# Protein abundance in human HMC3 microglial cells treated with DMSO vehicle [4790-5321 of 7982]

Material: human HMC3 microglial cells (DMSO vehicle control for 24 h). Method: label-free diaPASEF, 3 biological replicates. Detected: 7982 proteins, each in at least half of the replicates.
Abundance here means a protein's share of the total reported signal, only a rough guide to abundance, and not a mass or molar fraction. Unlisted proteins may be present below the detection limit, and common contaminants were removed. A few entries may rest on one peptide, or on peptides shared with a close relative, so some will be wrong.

rank	symbol	amount (ppm)
4790	EIF4EBP1	20
4791	TNFRSF12A	20
4792	DECR2	20
4793	FAM111A	20
4794	MED11	20
4795	MAGI2	20
4796	TBC1D13	20
4797	TIGAR	20
4798	DPF3	20
4799	DCTN4	20
4800	XPC	20
4801	KXD1	20
4802	RASSF1	20
4803	TAOK2	20
4804	CLIP1	20
4805	BIN3	20
4806	SLC6A6	20
4807	GSK3A/GSK3B	20
4808	ZNF609	20
4809	NUF2	20
4810	EXD2	20
4811	SLC8A1	20
4812	COMMD8	20
4813	RIPOR1	20
4814	MEIS1	20
4815	CHD6/CHD8/CHD7	20
4816	CFDP1	20
4817	UIMC1	20
4818	TRIO	20
4819	KLF16	20
4820	NLRX1	20
4821	WNT5B	20
4822	Q6ZSR9	20
4823	MTCL2	20
4824	UBE2T	20
4825	ISOC1	20
4826	SIGMAR1	20
4827	STK38	20
4828	TLE1/TLE3/TLE4	19
4829	CEP89	19
4830	SNTA1	19
4831	GAN	19
4832	RPUSD3	19
4833	NRDE2	19
4834	DVL2	19
4835	DOCK10	19
4836	IMPDH1	19
4837	TAGLN3	19
4838	NT5DC3	19
4839	ACAP2	19
4840	INTS9	19
4841	TTC19	19
4842	ECM1	19
4843	CDK17	19
4844	CNTROB	19
4845	SPEN	19
4846	CAAP1	19
4847	RNF11	19
4848	ELF2	19
4849	METTL3	19
4850	MB21D2	19
4851	OCLN	19
4852	NACC1	19
4853	SIRT3	19
4854	WDR83	19
4855	NR3C1	19
4856	CEP97	19
4857	PYGM	19
4858	MGARP	19
4859	AARSD1	19
4860	DBR1	19
4861	USP42	19
4862	BABAM1	19
4863	MRS2	19
4864	MYORG	19
4865	CROT	19
4866	CD55	19
4867	TNK2	19
4868	PDCD7	19
4869	MPP7	19
4870	ATF7IP	19
4871	DNAJC25	19
4872	TP53RK	19
4873	DGCR8	19
4874	ARSB	19
4875	MCCC1	19
4876	ZZZ3	19
4877	SRA1	19
4878	EVA1A	19
4879	BAZ2A	19
4880	YEATS4	19
4881	SPC25	19
4882	INPP5B	19
4883	COMMD2	19
4884	UBR7	19
4885	GMPPB	19
4886	LYPLA2	19
4887	TARBP2	19
4888	SLC2A6	19
4889	MDP1	19
4890	MSRB3	19
4891	TBC1D22A	19
4892	TSPAN9	19
4893	NRXN3	19
4894	ACAD8	19
4895	MSL3	19
4896	PPAT	19
4897	TMEM97	19
4898	IPO8	19
4899	PAPSS1	19
4900	EI24	19
4901	SETDB1	19
4902	ESRRA	19
4903	ABCG2	19
4904	NFKBIL1	19
4905	SLC33A1	19
4906	NEPRO	19
4907	INTS3	19
4908	GAK	19
4909	CDC16	19
4910	PIGU	19
4911	SLC25A20	19
4912	ATP6V1C1	19
4913	NIT1	19
4914	EXOC1	19
4915	KIF16B	19
4916	KDM3A	19
4917	PPP4R3A	19
4918	ARMCX1	19
4919	SGPP1	19
4920	FURIN	19
4921	ZNF22	19
4922	TSPAN3	19
4923	FAM20B	19
4924	SYDE1	19
4925	PUS7	19
4926	METAP1D	19
4927	PPM1F	19
4928	OR10R2	19
4929	AK6	19
4930	IMPA1	19
4931	G6PC3	18
4932	DUSP11	18
4933	NAGLU	18
4934	PIP4K2A	18
4935	PTGR1	18
4936	TPMT	18
4937	SETD2	18
4938	HIRA	18
4939	RAD51C	18
4940	PKN1	18
4941	RNPEPL1	18
4942	ITFG1	18
4943	GALE	18
4944	AAMDC	18
4945	SMG9	18
4946	FCHSD1	18
4947	NKAP	18
4948	RIPK1	18
4949	THAP11	18
4950	TYMS	18
4951	IRF3	18
4952	VPS37C	18
4953	ST7	18
4954	GUF1	18
4955	TAF11	18
4956	ATP2B3	18
4957	POLB	18
4958	CREB3L2	18
4959	MRGPRF	18
4960	TTC27	18
4961	NAB1/NAB2	18
4962	C9JQL5	18
4963	ARL2	18
4964	C2CD2L	18
4965	KLC2	18
4966	SH3RF1	18
4967	BLOC1S5	18
4968	UACA	18
4969	CAMK1	18
4970	CIP2A	18
4971	MED13	18
4972	GRK5/GRK6	18
4973	SGO2	18
4974	AP3M1	18
4975	SLC4A2	18
4976	TRMU	18
4977	ZFC3H1	18
4978	SACS	18
4979	TRAPPC10	18
4980	SCAF1	18
4981	NPEPL1	18
4982	MRPL35	18
4983	MED31	18
4984	YRDC	18
4985	NCOA6	18
4986	QDPR	18
4987	YTHDC2	18
4988	IQGAP2	18
4989	NTHL1	18
4990	BMP2K	18
4991	PIK3C3	18
4992	AGA	18
4993	CENPA	18
4994	CENPN	18
4995	POLA1	18
4996	MICAL3	18
4997	B4GALT7	18
4998	GNL3L	18
4999	DCTN6	18
5000	ZC3H3	18
5001	METTL1	18
5002	SUPT7L	18
5003	APOBEC3C	18
5004	ANKRD11	18
5005	MNT	18
5006	NFAT5	18
5007	INHBB	18
5008	TMEM177	18
5009	ACY1	18
5010	NOTCH3	18
5011	PIP4K2B	18
5012	FHIP2A	18
5013	QRICH1	18
5014	RXRA/RXRB	18
5015	FLVCR1	18
5016	THBS2	18
5017	IDE	18
5018	BLTP3A	18
5019	GTF2H3	18
5020	RSRC1	18
5021	C19orf53	18
5022	WASH3P/WASH2P	18
5023	GPHN	18
5024	FAM111B	18
5025	MOCS2	18
5026	SCARF2	18
5027	AMOTL1	18
5028	VPS16	18
5029	PI4K2B	18
5030	AP3S2	18
5031	PLEKHG3	18
5032	EXOC6B	18
5033	MAP1S	18
5034	HERC2	18
5035	BLOC1S2	18
5036	NAB2	18
5037	ALDH3B1/ALDH3A2	18
5038	ACACB/ACACA	18
5039	TSPAN18	18
5040	CLCN7	18
5041	ADA	18
5042	SNRNP48	18
5043	TRIT1	18
5044	NAV1	18
5045	CEP83	18
5046	GPR61	18
5047	SMAD5	17
5048	RTL8C	17
5049	SLC67A1	17
5050	CEP44	17
5051	PKD2	17
5052	RNASEH2A	17
5053	ATP11C	17
5054	KMT2C	17
5055	ALG10/ALG10B	17
5056	FHL3	17
5057	PPP6R1	17
5058	NME6	17
5059	CHMP4A	17
5060	IRF2BP1	17
5061	PKNOX1	17
5062	FILIP1L	17
5063	PIP4P1	17
5064	GGA3	17
5065	GEMIN4	17
5066	DAGLB	17
5067	ANKRD40	17
5068	FRMD8	17
5069	ZNF629	17
5070	THBS3	17
5071	HABP4	17
5072	CYB561D2	17
5073	AVEN	17
5074	MKLN1	17
5075	EXOC5	17
5076	FAM210A	17
5077	WWC1	17
5078	ZCCHC17	17
5079	AMPH	17
5080	GJC1	17
5081	ARHGEF28	17
5082	SECISBP2L	17
5083	MAP1A	17
5084	TFAP4	17
5085	SLC39A11	17
5086	BUB1	17
5087	FAM171A1	17
5088	APPL1	17
5089	RNF169	17
5090	PAAF1	17
5091	GRK2	17
5092	NLRP1	17
5093	RPS6KA1	17
5094	BLVRA	17
5095	IP6K1	17
5096	ZFYVE16	17
5097	LMTK2	17
5098	NUBP1	17
5099	TRMT5	17
5100	DOCK6/DOCK7	17
5101	ADCY9	17
5102	TRIM13	17
5103	ATP6V0A2	17
5104	SLC38A1	17
5105	UBE2E3/UBE2E2	17
5106	PRELID1	17
5107	CHMP7	17
5108	ERCC4	17
5109	ZC3HAV1L	17
5110	FSTL3	17
5111	GTF3C6	17
5112	AFDN	17
5113	GATAD1	17
5114	SLC30A1	17
5115	RNPC3	17
5116	FANCI	17
5117	PLCD1	17
5118	EXTL2	17
5119	CXXC1	17
5120	LAMC3	17
5121	MRPS33	17
5122	BCL9L	17
5123	ARHGAP21	17
5124	RAB22A	17
5125	PANX1	17
5126	USP47	17
5127	BTAF1	17
5128	HMGCL	17
5129	WDR45B	17
5130	FPGS	17
5131	SPAG16	17
5132	NUDT16	17
5133	BRIP1	17
5134	DRG2	17
5135	HELZ	17
5136	PHACTR4	17
5137	TAMM41	17
5138	SLC25A16	17
5139	NEK9	17
5140	LPCAT3	17
5141	NKX2-1	17
5142	PAX6	17
5143	PIH1D1	17
5144	CSNK1G3	17
5145	SMG1	17
5146	SLF2	17
5147	GET1	17
5148	GPR180	17
5149	MAPK14	17
5150	SHC1	17
5151	HSF1	17
5152	NKIRAS2	17
5153	OSBPL10	17
5154	C2orf49	17
5155	PTPN9	17
5156	PLEKHA2	17
5157	FBN2	17
5158	GATB	17
5159	MGST1	17
5160	JAGN1	17
5161	ZC3H7A	17
5162	PCCB	17
5163	NEO1	17
5164	KLHL9	17
5165	FAM234B	17
5166	NDUFAF6	17
5167	SNX16	17
5168	ATP4A	17
5169	TDP2	17
5170	GSDMD	17
5171	SGSM2	17
5172	UBE3C	17
5173	KLHL7	17
5174	SLC38A7	17
5175	CCDC17	17
5176	AFG2B	17
5177	RAB6B	17
5178	CERT1	17
5179	MTG1	16
5180	TREX1	16
5181	SNX17	16
5182	COQ8A	16
5183	SPOP	16
5184	PRKAG1	16
5185	UBE2F	16
5186	DCAF1	16
5187	PITPNM1	16
5188	CPNE2	16
5189	ZKSCAN8	16
5190	NPPB	16
5191	PHF20L1	16
5192	C9orf40	16
5193	NUMBL	16
5194	LRRC1	16
5195	MED27	16
5196	PLEKHA5	16
5197	PLS1	16
5198	TUFT1	16
5199	GRIPAP1	16
5200	NPTX1	16
5201	RYBP	16
5202	BPNT1	16
5203	PI4KA	16
5204	TRIM59	16
5205	RAPGEF6	16
5206	SLC51A	16
5207	TUT1	16
5208	TMEM161A	16
5209	DNASE1L1	16
5210	MDFIC	16
5211	FBXW11	16
5212	MEMO1	16
5213	TAB1	16
5214	HS1BP3	16
5215	STARD3NL	16
5216	YJU2	16
5217	NAA25	16
5218	NME4	16
5219	CLASRP	16
5220	MITF/TFEB/TFE3	16
5221	JPH2	16
5222	ARID1B	16
5223	MEF2D	16
5224	TTF1	16
5225	UAP1L1	16
5226	MIS18BP1	16
5227	SIRT1	16
5228	PDZD11	16
5229	COMMD6	16
5230	GPS2	16
5231	EIPR1	16
5232	ARL8B	16
5233	USP15	16
5234	WDR6	16
5235	OGFOD1	16
5236	WRN	16
5237	NRBP1	16
5238	FKRP	16
5239	PDCL3	16
5240	NCK1	16
5241	ELP5	16
5242	NDFIP2	16
5243	GCA	16
5244	HAS1	16
5245	PWWP2A	16
5246	EPB41L5	16
5247	BANP	16
5248	TSKU	16
5249	LRP10	16
5250	ASB6	16
5251	LPGAT1	16
5252	FIBP	16
5253	PARP4	16
5254	RNF167	16
5255	DIPK2A	16
5256	FGFR1	16
5257	POMGNT1	16
5258	MED13L	16
5259	ZFHX3	16
5260	INTS10	16
5261	HAUS4	16
5262	CUL7	16
5263	TINF2	16
5264	PKN3	16
5265	CLSPN	16
5266	TAOK3	16
5267	DPY19L1	16
5268	TRIP4	16
5269	SNX33	16
5270	BTN3A3	16
5271	NABP2	16
5272	SUCO	16
5273	BCL7A/BCL7B	16
5274	HSCB	16
5275	ALG13	16
5276	ABHD5	16
5277	KLC3/KLC4	16
5278	PEX19	16
5279	HEATR6	16
5280	UTP11	16
5281	RPP38	16
5282	ZNF691	16
5283	ADGRL2	16
5284	EHBP1	16
5285	PRKD3/CDKL3/PRKD2	16
5286	SMIM10L1	16
5287	HMBS	16
5288	MRTFB	16
5289	PAK4	16
5290	FN3KRP	16
5291	CABIN1	16
5292	APPL2	16
5293	CBS	16
5294	PPM1A	16
5295	HDDC3	16
5296	FAAP100	16
5297	PLXND1	16
5298	PTPN12	15
5299	TOPBP1	15
5300	INTS7	15
5301	INTS4	15
5302	CCM2	15
5303	KYAT3	15
5304	JAM3	15
5305	ZNHIT2	15
5306	APOBEC3B	15
5307	FBXO3	15
5308	F8A1	15
5309	CHCHD4	15
5310	MIB1	15
5311	CCDC93	15
5312	B3GALT6	15
5313	RPUSD4	15
5314	GNE	15
5315	MAP3K7CL	15
5316	XIAP	15
5317	CBX4	15
5318	TUT4	15
5319	POLE2	15
5320	WNK4/WNK1	15
5321	CBL	15